## CAPN13 Calpain-13 in Homo sapiens [Q6MZZ7]

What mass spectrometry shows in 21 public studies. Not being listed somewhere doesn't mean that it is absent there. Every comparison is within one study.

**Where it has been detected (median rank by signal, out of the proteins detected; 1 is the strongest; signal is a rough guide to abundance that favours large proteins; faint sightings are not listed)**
* nasal epithelium ALI culture (Homo sapiens with Severe acute respiratory syndrome coronavirus 2): rank 350 of 4300 (1 study)
* nasal epithelium ALI culture: rank 380 of 4300 (1 study)
* ocular surface: rank 870 of 1600 (1 study)
* honeycomb cyst airway: rank 1300 of 3500 (1 study)
* tear fluid: rank 1400 of 3100 (3 studies, 790 to 1900)
* LPS141 cells: rank 2800 of 8200 (1 study)
* nasal mucosa: rank 2000 of 4000 (1 study)
* NCI-H2030 cells: rank 3300 of 7900 (1 study)
* olfactory mucosa: rank 2200 of 3300 (1 study)
* hESC-derived organoids: rank 3400 of 7200 (1 study)
* BLM cells: rank 4000 of 7700 (1 study)
* BT-20 cells: rank 3600 of 6000 (2 studies, 2100 to 5100)
* mammary xenograft tumor (Homo sapiens with Mus musculus): rank 4400 of 8100 (1 study)
* K562 cells: rank 4500 of 7500 (1 study)
* pancreatic islets: rank 4800 of 6900 (1 study)
* lung: rank 6000 of 8800 (1 study)
* SW1463 cells: rank 6000 of 8600 (1 study)
* MDA-MB-468 cells: rank 7500 of 11000 (1 study)

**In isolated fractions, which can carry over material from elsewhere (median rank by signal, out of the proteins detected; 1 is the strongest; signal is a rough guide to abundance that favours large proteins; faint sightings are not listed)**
* nasal epithelial cells, mucus: rank 910 of 4000 (1 study)

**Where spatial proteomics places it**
* nucleus: NCI-H1568 cells

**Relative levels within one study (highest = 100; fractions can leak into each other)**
* SK-BR-3 cells 100, MCF7 cells 78, HCC1954 cells 55, HCC1937 cells 48, down to HCC1569 cells 38
* HCC1419 cells 100, BT-20 cells 70, T47D cells 53, CAL-51 cells 42, down to HCC38 cells 29
* MDA-MB-468 cells 100, SUM185PE cells 76, MDA-MB-453 cells 68, MDA-MB-231 cells 47, down to HCC2157 cells 24
* BLM cells 100, LPS141 cells 91, Jurkat cells 84, NCI-H2030 cells 74, down to K562 cells 61